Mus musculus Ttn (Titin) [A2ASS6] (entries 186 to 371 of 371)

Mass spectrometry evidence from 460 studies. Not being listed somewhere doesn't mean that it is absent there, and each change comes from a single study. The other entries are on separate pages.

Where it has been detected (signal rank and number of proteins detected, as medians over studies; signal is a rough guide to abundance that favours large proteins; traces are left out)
Th2 cells  rank 4000 of 7100 (1 study)
NSC-34 cells  rank 4300 of 6300 (1 study)
lymph node T cells  rank 4600 of 7000 (1 study)
pluripotent stem cells  rank 4800 of 7000 (1 study)
hepatoma cells  rank 5400 of 8600 (1 study)
thalamus  rank 5800 of 8800 (1 study)

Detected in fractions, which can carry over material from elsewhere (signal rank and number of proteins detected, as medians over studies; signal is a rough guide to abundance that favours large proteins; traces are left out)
heart, decellularized extracellular matrix  rank 1 of 2600 (1 study)
heart left ventricle, soluble fraction  rank 2 of 3800 (1 study)
triceps brachii muscle, myofibrillar fraction  rank 1 of 460 (1 study)
skeletal muscle, integral membranes  rank 2 of 1100 (1 study)
skeletal muscle, myofibrillar fraction  rank 2 of 1100 (1 study)
triceps brachii muscle, soluble fraction  rank 3 of 720 (1 study)
gastrocnemius muscle, soluble fraction  rank 29 of 4300 (1 study)
C2C12 myotubes, culture medium  rank 19 of 1200 (1 study)
skeletal muscle, insoluble fraction  rank 23 of 1800 (1 study)
skeletal muscle, cytosol  rank 31 of 1500 (1 study)
dermal microvascular endothelial cells, extracellular vesicles  rank 70 of 3300 (1 study)
heart, integral membranes  rank 42 of 1100 (1 study)
blood plasma, extracellular vesicles  rank 52 of 1500 (1 study)
skeletal muscle, mitochondria  rank 75 of 1000 (1 study)
tail tendon, soluble fraction  rank 190 of 2600 (1 study)
skeletal muscle, soluble fraction  rank 270 of 3100 (1 study)
heart, membranes  rank 300 of 3800 (2 studies, 2 to 600)
tail tendon, high salt/SDS extract  rank 170 of 1100 (1 study)
lung, nuclear extract  rank 460 of 7400 (1 study)
MC38 cells, culture medium  rank 240 of 1800 (1 study)
spinal cord, insoluble fraction  rank 410 of 3800 (1 study)
hippocampus, P2 membrane fraction  rank 360 of 2900 (1 study)
heart, mitochondria  rank 240 of 1300 (5 studies, 140 to 320)
neocortex, 80S ribosomes  rank 320 of 2200 (1 study)
brown adipose tissue, mitochondria  rank 260 of 1500 (1 study)
M1 myeloid leukemia cells, cell surface  rank 200 of 800 (1 study)
striatum, synaptosomes  rank 640 of 7800 (1 study)
striatum, synaptic membranes  rank 400 of 2400 (1 study)
4T1 cells, extracellular vesicles  rank 280 of 1100 (1 study)
brain endothelial cells, culture medium  rank 390 of 2000 (1 study)
early differentiated embryonic stem cells, chromatin  rank 570 of 4200 (1 study)
B16-F1 cells, extracellular vesicles  rank 350 of 1500 (1 study)
lung, extracellular vesicles  rank 520 of 2600 (1 study)
epiblast stem cells, chromatin  rank 640 of 4000 (1 study)
B16-F10 cells, extracellular vesicles  rank 450 of 1500 (1 study)
embryonic stem cells, chromatin  rank 750 of 3200 (3 studies, 330 to 830)
liver, membranes  rank 810 of 3500 (1 study)
embryonic stem cells, cytosol  rank 810 of 3300 (1 study)
liver, nuclear extract  rank 1200 of 6500 (1 study)
stem cells, chromatin  rank 990 of 4300 (1 study)
frontal cortex, synaptosomes  rank 840 of 3000 (1 study)
bone marrow, cytoplasm  rank 1300 of 7300 (1 study)
kidney, nuclear extract  rank 1400 of 7200 (1 study)

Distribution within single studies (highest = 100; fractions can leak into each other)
skeletal muscle 100, heart 38, lung 21, kidney 20, down to cerebellum 19
brain 100, kidney 23, liver 22
skeletal muscle 100, heart 29, liver 5, large intestine 4, down to bone marrow 1
paw skin 100, sciatic nerve 51, dorsal root ganglion 10, dorsal spinal cord 5
fractions of neural stem cells: cytosol 100, whole 43, nucleus 12

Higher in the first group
B cells purified from lymph nodes of adult C57BL/6 mice | anti-CD40 (40 h) vs naive | 4.6-fold (n=3)
B cells purified from lymph nodes of adult C57BL/6 mice | anti-CD40 + IL-4 (40 h) vs naive | 2.4-fold (n=3)
B cells purified from lymph nodes of adult C57BL/6 mice | anti-IgM + anti-CD40 (40 h) vs naive | 4.1-fold (n=3)
B cells purified from lymph nodes of adult C57BL/6 mice | anti-IgM + anti-CD40 + IL-4 (40 h) vs naive | 3.4-fold (n=3)
B cells purified from lymph nodes of adult C57BL/6 mice | anti-IgM + IL-4 (40 h) vs naive | 2.8-fold (n=3)
hearts of C57BL/6J mice | Ant1 knockout vs wild type | 2.8-fold (n=3)
NP-40 soluble fraction of left ventricles of 14-17 week old mice | Rbm20 P635L knock-in vs wild type | 1.6-fold (n=6)
NP-40 soluble fraction of left ventricles of 14-17 week old mice | Rbm20 R636Q knock-in vs wild type | 1.7-fold (n=6)
NP-40 soluble fraction of left ventricles of 14-17 week old mice | Rbm20 knockout vs wild type | 1.5-fold (n=4)
J774.2 mouse macrophage cells | Mycobacterium tuberculosis infection (MOI 5, 24 h) vs uninfected | 2.7-fold (n=3)
liver of mice | HPRT1 DsiRNA lipid nanoparticles vs no lipid nanoparticles, LDLR knockout | 1.7-fold (n=3)
distant normal liver tissue of mice with hepatocellular carcinoma | HCC recurrence vs no recurrence | 2-fold (n=7)
quiescent primary lung fibroblasts from mice, grown to confluence in culture | 32 °C vs 37 °C, both in 350 mOsm/l medium | 1.3-fold (n=2)
mouse MH22a hepatoma cells | tirapazamine-resistant subline (kept in 5 µM tirapazamine) vs parental line | 1.3-fold (n=3)
oocytes isolated from mouse ovaries | postnatal day 10 vs day 5 | 1.5-fold (n=6)
primary myoblasts isolated from mouse gastrocnemius muscle and expanded in culture | ERK inhibitor (24 h) vs DMSO | 6.8-fold (n=3)

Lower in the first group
primary B cells from mouse lymph nodes | MYCi361 vs untreated, both activated | 1.7-fold (n=3)
decellularized extracellular matrix of colon from mice | DSS colitis day 10 vs healthy | 4.3-fold (n=5)
epididymal visceral white adipose tissue of mice | 8 weeks high-fat diet vs 8 weeks regular chow | 2.6-fold (n=5)
epididymal visceral white adipose tissue of mice | 4 weeks high-fat diet then 4 weeks chow vs 8 weeks regular chow | 5.2-fold (n=5)
gastrocnemius muscle of adult male mice | COX10 knockout vs wild type | 2.3-fold (n=3)
heart tissue of mice | heterozygous Chchd10 mutant knock-in vs wild type | 2.4-fold (n=4)
heart of young mice | cardiac-specific Cox10 knockout vs wild type | 1.4-fold (n=5)
mitochondria isolated from hearts of adult mice | TAC-induced heart failure vs sham | 1.6-fold (n=5)
kidney of adult mice | unilateral ureteral obstruction vs sham operation | 4.6-fold (n=5)
mouse kidney medullary (KM) cells | ethanol vs untreated, in Bbs4 knockout cells | quantified only in Bbs4 KO untreated (n=3)
livers of adult female mice after 24 h fasting | hepatocyte Tsc1 knockout with RagA GTP vs wild type | 1.8-fold (n=4)
cultured primary mouse mast cells | IL-4 and IL-33 vs untreated | 1.7-fold (n=4)
cultured primary mouse mast cells | IgE, IL-4 and IL-33 vs untreated | 1.7-fold (n=4)
neural stem cells differentiated in culture from mouse E14 embryonic stem cells | Mettl9 knockout vs wild type | 1.5-fold (n=3)
oocytes isolated from mouse ovaries | postnatal day 15 vs day 10 | 1.9-fold (n=6)
mouse RAW264.7 macrophage cell line | IL-4 (48 h) vs untreated | 2-fold (n=3, technical repeats)

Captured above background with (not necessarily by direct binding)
RNA-bound peptides from brain cells of 12-week-old wild-type and R6/2 Huntington's disease model mice | UV cross-linked vs non-cross-linked, R6/2 model | quantified only in HD UV (n=5)
streptavidin pull-downs with biotinylated RNA oligonucleotides from lysate of mouse NSC-34 cells | Biotin-pd7SK pull-down vs scrambled Biotin-scr control | 2.5-fold (n=3)
streptavidin pull-downs of biotinylated proteins from mouse RAW264.7 macrophage cells expressing TurboID | TurboID-TTP pull-down vs TurboID alone, both after LPS for 4 h | 2-fold (n=3)

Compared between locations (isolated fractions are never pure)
Mus musculus | dorsal spinal cord vs dorsal root ganglia | 1.8-fold lower (n=6)
FACS-sorted cells from mouse embryonic stem cell-derived gastruloids | BFP-positive vs reporter-negative cells | 2.5-fold higher (n=3)
Mus musculus | heart vs skeletal muscle | 2.6-fold lower (n=4)
Mus musculus | kidney vs brain | 4.3-fold lower (n=2)
heart tissue of mice | left atrium vs left ventricle | 2.1-fold lower (n=3)
Mus musculus | Lgr5-high cells vs Lgr5-low cells | 1.6-fold higher (n=12)
Mus musculus | liver vs brain | 4.6-fold lower (n=2)
mouse neural stem cells | nucleus vs whole cell input | 3.6-fold lower (n=4)
mouse neural stem cells | nucleus vs cytosol | 8.2-fold lower (n=4)
soleus muscle of mice, dissected into parts | tendon vs muscle-tendon junction | 2.1-fold lower (n=4)

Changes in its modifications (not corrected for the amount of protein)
K13043 ubiquitylation (GlyGly on lysine) (A2ASS6): tibialis anterior muscle of adult C57BL/6 mice electroporated with plasmid | MuRF1 overexpression vs empty vector control | 3.1-fold higher (n=4)
K1328 ubiquitylation (GlyGly on lysine) (A2ASS6): tibialis anterior muscle of adult C57BL/6 mice electroporated with plasmid | MuRF1 overexpression vs empty vector control | 1.6-fold lower (n=4)
K15315 ubiquitylation (GlyGly on lysine) (A2ASS6): tibialis anterior muscle of adult C57BL/6 mice electroporated with plasmid | MuRF1 overexpression vs empty vector control | 1.7-fold lower (n=4)
K15756 ubiquitylation (GlyGly on lysine) (A2ASS6): tibialis anterior muscle of adult C57BL/6 mice electroporated with plasmid | MuRF1 overexpression vs empty vector control | 14-fold higher (n=4)
K16407 ubiquitylation (GlyGly on lysine) (A2ASS6): tibialis anterior muscle of adult C57BL/6 mice electroporated with plasmid | MuRF1 overexpression vs empty vector control | 2.2-fold lower (n=4)
K17063 ubiquitylation (GlyGly on lysine) (A2ASS6): tibialis anterior muscle of adult C57BL/6 mice electroporated with plasmid | MuRF1 overexpression vs empty vector control | quantified only in MuRF1 overexpression (n=4)
K17325 ubiquitylation (GlyGly on lysine) (A2ASS6): tibialis anterior muscle of adult C57BL/6 mice electroporated with plasmid | MuRF1 overexpression vs empty vector control | 3.4-fold lower (n=4)
K18085 ubiquitylation (GlyGly on lysine) (A2ASS6): tibialis anterior muscle of adult C57BL/6 mice electroporated with plasmid | MuRF1 overexpression vs empty vector control | quantified only in MuRF1 overexpression (n=4)
K18590 ubiquitylation (GlyGly on lysine) (A2ASS6): tibialis anterior muscle of adult C57BL/6 mice electroporated with plasmid | MuRF1 overexpression vs empty vector control | quantified only in MuRF1 overexpression (n=4)
K18667 ubiquitylation (GlyGly on lysine) (A2ASS6): tibialis anterior muscle of adult C57BL/6 mice electroporated with plasmid | MuRF1 overexpression vs empty vector control | 2.4-fold lower (n=4)
K18690 ubiquitylation (GlyGly on lysine) (A2ASS6): tibialis anterior muscle of adult C57BL/6 mice electroporated with plasmid | MuRF1 overexpression vs empty vector control | quantified only in MuRF1 overexpression (n=4)
K19272 ubiquitylation (GlyGly on lysine) (A2ASS6): tibialis anterior muscle of adult C57BL/6 mice electroporated with plasmid | MuRF1 overexpression vs empty vector control | 2.5-fold lower (n=4)
K19472 ubiquitylation (GlyGly on lysine) (A2ASS6): tibialis anterior muscle of adult C57BL/6 mice electroporated with plasmid | MuRF1 overexpression vs empty vector control | quantified only in MuRF1 overexpression (n=4)
K19868 ubiquitylation (GlyGly on lysine) (A2ASS6): tibialis anterior muscle of adult C57BL/6 mice electroporated with plasmid | MuRF1 overexpression vs empty vector control | 3.8-fold higher (n=4)
K20174 ubiquitylation (GlyGly on lysine) (A2ASS6): tibialis anterior muscle of adult C57BL/6 mice electroporated with plasmid | MuRF1 overexpression vs empty vector control | 3.6-fold higher (n=4)
K20495 ubiquitylation (GlyGly on lysine) (A2ASS6): tibialis anterior muscle of adult C57BL/6 mice electroporated with plasmid | MuRF1 overexpression vs empty vector control | quantified only in MuRF1 overexpression (n=4)
K20543 ubiquitylation (GlyGly on lysine) (A2ASS6): tibialis anterior muscle of adult C57BL/6 mice electroporated with plasmid | MuRF1 overexpression vs empty vector control | quantified only in MuRF1 overexpression (n=4)
K2119 ubiquitylation (GlyGly on lysine) (A2ASS6): tibialis anterior muscle of adult C57BL/6 mice electroporated with plasmid | MuRF1 overexpression vs empty vector control | 2-fold lower (n=4)
K21256 ubiquitylation (GlyGly on lysine) (A2ASS6): tibialis anterior muscle of adult C57BL/6 mice electroporated with plasmid | MuRF1 overexpression vs empty vector control | 13-fold higher (n=4)
K21435 ubiquitylation (GlyGly on lysine) (A2ASS6): tibialis anterior muscle of adult C57BL/6 mice electroporated with plasmid | MuRF1 overexpression vs empty vector control | 3.5-fold higher (n=4)
K21458 ubiquitylation (GlyGly on lysine) (A2ASS6): tibialis anterior muscle of adult C57BL/6 mice electroporated with plasmid | MuRF1 overexpression vs empty vector control | quantified only in MuRF1 overexpression (n=4)
K21631 ubiquitylation (GlyGly on lysine) (A2ASS6): tibialis anterior muscle of adult C57BL/6 mice electroporated with plasmid | MuRF1 overexpression vs empty vector control | 4.5-fold higher (n=4)
K21944 ubiquitylation (GlyGly on lysine) (A2ASS6): tibialis anterior muscle of adult C57BL/6 mice electroporated with plasmid | MuRF1 overexpression vs empty vector control | quantified only in MuRF1 overexpression (n=4)
K22101 ubiquitylation (GlyGly on lysine) (A2ASS6): tibialis anterior muscle of adult C57BL/6 mice electroporated with plasmid | MuRF1 overexpression vs empty vector control | 1.7-fold lower (n=4)
K23383 ubiquitylation (GlyGly on lysine) (A2ASS6): tibialis anterior muscle of adult C57BL/6 mice electroporated with plasmid | MuRF1 overexpression vs empty vector control | 1.8-fold lower (n=4)
K24128 ubiquitylation (GlyGly on lysine) (A2ASS6): tibialis anterior muscle of adult C57BL/6 mice electroporated with plasmid | MuRF1 overexpression vs empty vector control | quantified only in MuRF1 overexpression (n=4)
K24505 ubiquitylation (GlyGly on lysine) (A2ASS6): tibialis anterior muscle of adult C57BL/6 mice electroporated with plasmid | MuRF1 overexpression vs empty vector control | quantified only in MuRF1 overexpression (n=4)
K24530 ubiquitylation (GlyGly on lysine) (A2ASS6): tibialis anterior muscle of adult C57BL/6 mice electroporated with plasmid | MuRF1 overexpression vs empty vector control | quantified only in MuRF1 overexpression (n=4)
K24925 ubiquitylation (GlyGly on lysine) (A2ASS6): tibialis anterior muscle of adult C57BL/6 mice electroporated with plasmid | MuRF1 overexpression vs empty vector control | quantified only in MuRF1 overexpression (n=4)
K24965 ubiquitylation (GlyGly on lysine) (A2ASS6): tibialis anterior muscle of adult C57BL/6 mice electroporated with plasmid | MuRF1 overexpression vs empty vector control | 2.1-fold higher (n=4)
K25773 ubiquitylation (GlyGly on lysine) (A2ASS6): tibialis anterior muscle of adult C57BL/6 mice electroporated with plasmid | MuRF1 overexpression vs empty vector control | quantified only in MuRF1 overexpression (n=4)
K26599 ubiquitylation (GlyGly on lysine) (A2ASS6): tibialis anterior muscle of adult C57BL/6 mice electroporated with plasmid | MuRF1 overexpression vs empty vector control | 2.9-fold higher (n=4)
K26689 ubiquitylation (GlyGly on lysine) (A2ASS6): tibialis anterior muscle of adult C57BL/6 mice electroporated with plasmid | MuRF1 overexpression vs empty vector control | 3.5-fold higher (n=4)
K26814 ubiquitylation (GlyGly on lysine) (A2ASS6): tibialis anterior muscle of adult C57BL/6 mice electroporated with plasmid | MuRF1 overexpression vs empty vector control | quantified only in MuRF1 overexpression (n=4)
K26832 ubiquitylation (GlyGly on lysine) (A2ASS6): tibialis anterior muscle of adult C57BL/6 mice electroporated with plasmid | MuRF1 overexpression vs empty vector control | quantified only in MuRF1 overexpression (n=4)
K26850 ubiquitylation (GlyGly on lysine) (A2ASS6): tibialis anterior muscle of adult C57BL/6 mice electroporated with plasmid | MuRF1 overexpression vs empty vector control | quantified only in MuRF1 overexpression (n=4)
K27130 ubiquitylation (GlyGly on lysine) (A2ASS6): tibialis anterior muscle of adult C57BL/6 mice electroporated with plasmid | MuRF1 overexpression vs empty vector control | 1.6-fold higher (n=4)
K27236 ubiquitylation (GlyGly on lysine) (A2ASS6): tibialis anterior muscle of adult C57BL/6 mice electroporated with plasmid | MuRF1 overexpression vs empty vector control | 1.9-fold higher (n=4)
K27460 ubiquitylation (GlyGly on lysine) (A2ASS6): tibialis anterior muscle of adult C57BL/6 mice electroporated with plasmid | MuRF1 overexpression vs empty vector control | quantified only in MuRF1 overexpression (n=4)
K27654 ubiquitylation (GlyGly on lysine) (A2ASS6): tibialis anterior muscle of adult C57BL/6 mice electroporated with plasmid | MuRF1 overexpression vs empty vector control | 2.4-fold higher (n=4)
K27751 ubiquitylation (GlyGly on lysine) (A2ASS6): tibialis anterior muscle of adult C57BL/6 mice electroporated with plasmid | MuRF1 overexpression vs empty vector control | quantified only in MuRF1 overexpression (n=4)
K28688 ubiquitylation (GlyGly on lysine) (A2ASS6): tibialis anterior muscle of adult C57BL/6 mice electroporated with plasmid | MuRF1 overexpression vs empty vector control | 11-fold higher (n=4)
K28961 ubiquitylation (GlyGly on lysine) (A2ASS6): tibialis anterior muscle of adult C57BL/6 mice electroporated with plasmid | MuRF1 overexpression vs empty vector control | 2.7-fold higher (n=4)
K30276 ubiquitylation (GlyGly on lysine) (A2ASS6): tibialis anterior muscle of adult C57BL/6 mice electroporated with plasmid | MuRF1 overexpression vs empty vector control | 2.7-fold lower (n=4)
K30408 ubiquitylation (GlyGly on lysine) (A2ASS6): tibialis anterior muscle of adult C57BL/6 mice electroporated with plasmid | MuRF1 overexpression vs empty vector control | 1.6-fold lower (n=4)
K30428 ubiquitylation (GlyGly on lysine) (A2ASS6): tibialis anterior muscle of adult C57BL/6 mice electroporated with plasmid | MuRF1 overexpression vs empty vector control | 3.3-fold higher (n=4)
K32104 ubiquitylation (GlyGly on lysine) (A2ASS6): tibialis anterior muscle of adult C57BL/6 mice electroporated with plasmid | MuRF1 overexpression vs empty vector control | 4-fold higher (n=4)
K32158 ubiquitylation (GlyGly on lysine) (A2ASS6): tibialis anterior muscle of adult C57BL/6 mice electroporated with plasmid | MuRF1 overexpression vs empty vector control | 1.9-fold lower (n=4)
K32635 ubiquitylation (GlyGly on lysine) (A2ASS6): tibialis anterior muscle of adult C57BL/6 mice electroporated with plasmid | MuRF1 overexpression vs empty vector control | 4.2-fold higher (n=4)
K32720 ubiquitylation (GlyGly on lysine) (A2ASS6): tibialis anterior muscle of adult C57BL/6 mice electroporated with plasmid | MuRF1 overexpression vs empty vector control | 1.6-fold higher (n=4)
K9198 ubiquitylation (GlyGly on lysine) (A2ASS6): tibialis anterior muscle of adult C57BL/6 mice electroporated with plasmid | MuRF1 overexpression vs empty vector control | 4.5-fold higher (n=4)
S1415 phosphorylation (A2ASS6): muscle bundles of mice | compound 258 (2 h) vs vehicle (2 h) | 2-fold lower (n=5)
S1420 phosphorylation (A2ASS6): hippocampus of adult male C57BL/6N mice | pilocarpine-induced status epilepticus vs mock treatment, both 24 h after, diazepam given to both | 1.5-fold lower (n=4)
S16326 phosphorylation (A2ASS6): muscle bundles of mice | compound 258 (30 min) vs vehicle (30 min) | 9.5-fold higher (n=5)
S20051 phosphorylation (A2ASS6): muscle bundles of mice | compound 258 (30 min) vs vehicle (30 min) | 17-fold higher (n=5)
S262 and/or S264 and/or T266 phosphorylation (A2ASS6): hearts of 15-week-old male FVB mice | ErbB2 knock-in with ERRα knockout vs wild type | 2.2-fold lower (n=5)
S281 phosphorylation (A2ASS6): hearts of 15-week-old male FVB mice | ERRα knockout vs wild type | 2.7-fold lower (n=5)
S281 phosphorylation (A2ASS6): hearts of 15-week-old male FVB mice | ErbB2 knock-in with ERRα knockout vs wild type | 3.1-fold lower (n=5)
S283 phosphorylation (A2ASS6): hearts of 15-week-old male FVB mice | ERRα knockout vs wild type | 2.8-fold lower (n=5)
S283 phosphorylation (A2ASS6): hearts of 15-week-old male FVB mice | ErbB2 knock-in with ERRα knockout vs wild type | 3.1-fold lower (n=5)
S288 phosphorylation (A2ASS6): hearts of 15-week-old male FVB mice | ERRα knockout vs wild type | 3-fold lower (n=5)
S288 phosphorylation (A2ASS6): hearts of 15-week-old male FVB mice | ErbB2 knock-in with ERRα knockout vs wild type | 3.1-fold lower (n=5)
S301 phosphorylation (A2ASS6): hearts of 15-week-old male FVB mice | ErbB2 knock-in with ERRα knockout vs wild type | 3.7-fold lower (n=5)
S319 phosphorylation (A2ASS6): hearts of 15-week-old male FVB mice | ERRα knockout vs wild type | 10-fold lower (n=5)
S33875 phosphorylation (A2ASS6): hearts of 15-week-old male FVB mice | ErbB2 knock-in vs wild type | 2.4-fold lower (n=5)
S33875 phosphorylation (A2ASS6): hearts of 15-week-old male FVB mice | ErbB2 knock-in with ERRα knockout vs wild type | 3.4-fold lower (n=5)
S33880 phosphorylation (A2ASS6): hearts of 15-week-old male FVB mice | ErbB2 knock-in vs wild type | 2.4-fold lower (n=5)
S33880 phosphorylation (A2ASS6): hearts of 15-week-old male FVB mice | ErbB2 knock-in with ERRα knockout vs wild type | 3.4-fold lower (n=5)
S33915 phosphorylation (A2ASS6): hearts of 15-week-old male FVB mice | ErbB2 knock-in with ERRα knockout vs wild type | 3.8-fold lower (n=5)
S34063 phosphorylation (A2ASS6): hearts of 15-week-old male FVB mice | ErbB2 knock-in with ERRα knockout vs wild type | 1.8-fold lower (n=5)
S34065 phosphorylation (A2ASS6): hearts of 15-week-old male FVB mice | ErbB2 knock-in with ERRα knockout vs wild type | 1.9-fold lower (n=5)
S34113 phosphorylation (A2ASS6): hearts of 15-week-old male FVB mice | ErbB2 knock-in with ERRα knockout vs wild type | 2.2-fold lower (n=5)
S34292 phosphorylation (A2ASS6): muscle bundles of mice | compound 258 (2 h) vs vehicle (2 h) | 3-fold higher (n=5)
S34313 phosphorylation (A2ASS6): muscle bundles of mice | compound 258 (30 min) vs vehicle (30 min) | 6.2-fold higher (n=5)
S34457 phosphorylation (A2ASS6): hearts of 15-week-old male FVB mice | ErbB2 knock-in with ERRα knockout vs wild type | 1.6-fold lower (n=5)
S34464 phosphorylation (A2ASS6): hearts of 15-week-old male FVB mice | ErbB2 knock-in with ERRα knockout vs wild type | 1.8-fold lower (n=5)
S34470 phosphorylation (A2ASS6): hearts of 15-week-old male FVB mice | ErbB2 knock-in with ERRα knockout vs wild type | 1.8-fold lower (n=5)
S34488 phosphorylation (A2ASS6): hearts of 15-week-old male FVB mice | ErbB2 knock-in with ERRα knockout vs wild type | 2.9-fold higher (n=5)
S34756 phosphorylation (A2ASS6): left ventricle tissue of adult mice | enalapril and metoprolol vs saline, in sham-operated mice | 3.8-fold lower (n=6)
S34756 phosphorylation (A2ASS6): muscle bundles of mice | compound 258 (2 h) vs vehicle (2 h) | 11-fold higher (n=5)
S34756 phosphorylation (A2ASS6): muscle bundles of mice | compound 258 (30 min) vs vehicle (30 min) | 5.5-fold higher (n=5)
S7277 phosphorylation (A2ASS6): cortex of 4-6 week-old mice | TrkC D240A;D242A knock-in vs wild type | 1.9-fold lower (n=4)
S9459 phosphorylation (A2ASS6): muscle bundles of mice | compound 258 (2 h) vs vehicle (2 h) | 1.9-fold higher (n=5)
T252 phosphorylation (A2ASS6): muscle bundles of mice | compound 258 (30 min) vs vehicle (30 min) | 1.7-fold higher (n=5)
T27888 phosphorylation (A2ASS6): muscle bundles of mice | compound 258 (30 min) vs vehicle (30 min) | 5.6-fold lower (n=5)
T299 phosphorylation (A2ASS6): hearts of 15-week-old male FVB mice | ErbB2 knock-in with ERRα knockout vs wild type | 3.7-fold lower (n=5)
Y33867 phosphorylation (A2ASS6): hearts of 15-week-old male FVB mice | ErbB2 knock-in with ERRα knockout vs wild type | 4.2-fold lower (n=5)